elc-1 – Elongin-C, Caenorhabditis elegans

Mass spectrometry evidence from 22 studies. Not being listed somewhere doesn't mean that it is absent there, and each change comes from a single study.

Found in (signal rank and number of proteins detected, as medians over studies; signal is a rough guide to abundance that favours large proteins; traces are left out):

- embryo — rank 660 of 1900 (1 study)
- dauer larva — rank 950 of 3100 (1 study)
- whole animal — rank 1300 of 4300 (3 studies, 1100 to 2200)
- whole organism — rank 1300 of 4100 (6 studies, 840 to 2100)
- larva — rank 1200 of 3300 (1 study)
- whole body — rank 1600 of 5100 (5 studies, 980 to 2000)
- adult worm — rank 1300 of 2100 (1 study)
- gonad — rank 1400 of 2500 (1 study)
- young adult — rank 2200 of 5200 (2 studies, 2100 to 2300)
- intestine — rank 1500 of 2200 (1 study)

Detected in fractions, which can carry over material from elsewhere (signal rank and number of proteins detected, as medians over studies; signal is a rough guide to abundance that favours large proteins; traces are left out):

- whole-animal lysate, insoluble fraction — rank 520 of 2700 (1 study)
- whole-animal lysate, soluble fraction — rank 960 of 4000 (1 study)

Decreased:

- whole adult Caenorhabditis elegans worms fed E. coli HT115 | tif-1A RNAi vs control RNAi at adult day 12 | 1.5-fold (n=5)

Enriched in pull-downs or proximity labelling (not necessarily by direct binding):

- anti-GFP nanobody pull-downs from embryo extracts of C. elegans expressing GFP-3xFLAG-CMTR-1 | GFP-CMTR-1 pull-down vs control beads | quantified only in GFP-CMTR-1 IP (n=4)

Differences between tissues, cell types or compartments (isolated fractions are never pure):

- Caenorhabditis elegans | gonad vs intestine, tissue pooled from five worms | 2.1-fold higher (n=4)